PA14_34880, Putative transcriptional regulator, GntR family in Pseudomonas aeruginosa

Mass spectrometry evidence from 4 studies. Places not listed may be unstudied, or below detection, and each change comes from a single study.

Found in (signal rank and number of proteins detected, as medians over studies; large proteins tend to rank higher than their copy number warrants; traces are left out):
* cultured cells	rank 2100 of 3600 (2 studies, 1600 to 2700)

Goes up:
* 10 h vs 1 h of growth, in Pseudomonas aeruginosa PA14 liquid cultures: 1.9-fold (n=4)

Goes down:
* 10 µM calprotectin vs untreated, in Pseudomonas aeruginosa PA14 cells grown in metal-replete chemically defined medium: quantified only in Control (n=5)